Lipids of human iPSC-derived microglia (reversed-phase, positive mode)

Microglia derived from human induced pluripotent stem cells (wild type) were kept for 48 hours with PBS vehicle in medium lacking TGF-beta. Lipids were extracted from the cell pellets with methanol and MTBE and measured with a targeted triple-quadrupole method in positive mode. The cells serve as the baseline in a study of PILRA, an inhibitory immunoreceptor whose loss of function is associated with protection from Alzheimer's disease.

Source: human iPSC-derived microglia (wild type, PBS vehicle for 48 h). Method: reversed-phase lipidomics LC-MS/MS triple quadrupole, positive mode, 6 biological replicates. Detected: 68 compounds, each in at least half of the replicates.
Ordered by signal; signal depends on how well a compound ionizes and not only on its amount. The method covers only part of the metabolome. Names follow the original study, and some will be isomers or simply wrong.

  PC 34:1
  SM 18:1;O2/16:0
  PC 36:2
  SM 18:1;O2/24:1
  PC 38:4
  PC 36:1
  SM 18:1;O2/24:0
  PC 36:4
  PE 36:2
  PE 34:1
  SM 18:1;O2/18:0
  Cer 18:1;O2/24:0
  HexCer 18:1;O2/24:0
  Cer 18:1;O2/24:1
  PE 36:1
  HexCer 18:1;O2/16:0
  HexCer 18:1;O2/24:1
  PC 16:0/9:0;CHO
  Cer 18:1;O2/16:0
  PC 38:6
  PE 38:5
  MG 16:0
  HexCer 18:1;O2/22:0
  LPC 16:0
  TG 18:1_34:2
  PE 38:4
  TG 18:1_34:3
  Coenzyme Q10
  PC O-16:0/2:0
  Cholesterol
  MG 18:1
  DG 16:0_18:1
  PE 36:4
  HexCer 18:1;O2/18:0
  Cer 18:1;O2/18:0
  LPC 18:1
  PE 40:7
  PE 38:6
  PE 40:6
  DG 18:0_20:4
  CE 18:1
  DG 18:0_18:1
  TG 18:0_36:2
  TG 20:4_34:2
  DG 18:1_18:1
  LPC 16:1
  LacCer 18:1;O2/16:0
  LacCer 18:1;O2/24:0
  LPC 20:4
  CE 18:2
  DG 18:1_20:4
  TG 20:4_34:3
  TG 20:4_36:2
  TG 20:4_32:1
  DG 16:0_20:4
  LPC 24:1
  LacCer 18:1;O2/24:1
  CE 20:4
  LPC 26:1
  DG 18:0_22:6
  LacCer 18:1;O2/18:0
  LPC 24:0
  Sphingosine
  LPC O-16:0
  CE 20:5
  Sphinganine
  LPC 26:0
  CE 16:1

Phosphatidylcholines, led by PC 34:1 and PC 36:2, and sphingomyelins with 16:0 and 24:1 chains dominate, as expected for cell membranes. Ceramides and hexosylceramides with very-long 24:0 and 24:1 chains are also prominent, while triglycerides, cholesteryl esters and lactosylceramides sit lower. Monoacylglycerols such as MG 16:0 are also detected, and these species are common extraction background.